## scyllo-inositol 2-dehydrogenase (NADP(+)) IolW (iolW) in Bacillus subtilis

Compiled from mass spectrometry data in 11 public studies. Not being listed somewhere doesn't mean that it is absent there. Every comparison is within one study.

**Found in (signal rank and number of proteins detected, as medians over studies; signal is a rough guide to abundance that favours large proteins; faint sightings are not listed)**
- pellicle biofilm	no. 410 of 2500 (1 study)
- cultured cells	no. 420 of 1700 (7 studies, 290 to 780)
- spores	no. 470 of 1800 (1 study)
- spores and germinating cells	no. 750 of 1500 (1 study)

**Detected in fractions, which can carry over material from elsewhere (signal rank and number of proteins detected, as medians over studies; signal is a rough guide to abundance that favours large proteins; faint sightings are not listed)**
- cultured cells, cytosol	no. 280 of 1100 (1 study)
- cultured cells, soluble fraction	no. 410 of 1700 (1 study)

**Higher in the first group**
- Bacillus subtilis PY79 wild-type cells | 3% ethanol (60 min) vs untreated | 17-fold (n=3)
- Bacillus subtilis PY79 cells with clean deletion of rsbRA-rsbS and all other stressosome components | 3% ethanol (60 min) vs untreated, in stressosome deletion strain | 4.8-fold (n=3)
- Bacillus subtilis PY79 cells with stop codons in rsbRA and rsbS and deletion of other stressosome components | 3% ethanol (60 min) vs untreated, in rsbRA/rsbS stop-codon strain | 30-fold (n=3)
- Bacillus subtilis cultures grown in LB medium at 37 °C | 15 min at 54 °C vs before heat shock, wild type | 7.4-fold (n=3)
- Bacillus subtilis cultures grown in LB medium at 37 °C | 30 min at 54 °C vs before heat shock, wild type | 7.8-fold (n=3)
- Bacillus subtilis cultures grown in LB medium at 37 °C | 60 min at 54 °C vs before heat shock, wild type | 7.4-fold (n=3)
- Bacillus subtilis cultures grown in LB medium at 37 °C | 15 min at 54 °C vs before heat shock, ymcA deletion | 3.5-fold (n=3); this study has 2 more such comparisons
- Bacillus subtilis 168 cells grown in LB | transition phase vs late exponential phase, wild type | 2.8-fold (n=4)
- Bacillus subtilis 168 cells grown in LB | transition phase vs late exponential phase, ymcA deletion | 2.5-fold (n=4)
- Bacillus subtilis 168 cells grown in LB | transition phase vs late exponential phase, (p)ppGpp0 mutant | 3.6-fold (n=4)
- Bacillus subtilis 168 cells grown in LB | transition phase vs late exponential phase, (p)ppGpp0 ymcA double mutant | 4.6-fold (n=4)

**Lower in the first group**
- Bacillus subtilis PY79 cells with clean deletion of rsbRA-rsbS and all other stressosome components vs Bacillus subtilis PY79 wild-type cells | stressosome component deletion vs wild type, untreated | 1.7-fold (n=3)
- Bacillus subtilis cultures grown in LB medium at 37 °C | ymcA deletion vs wild type, 60 min after shift to 54 °C | 2.6-fold (n=3)
- Bacillus subtilis 168 cells grown in LB | ymcA deletion vs (p)ppGpp0 parent, late exponential phase | 2.7-fold (n=4)
- pellicle biofilm of Bacillus subtilis NCIB 3610 | 32 h vs 8 h of biofilm growth | 1.6-fold (n=3)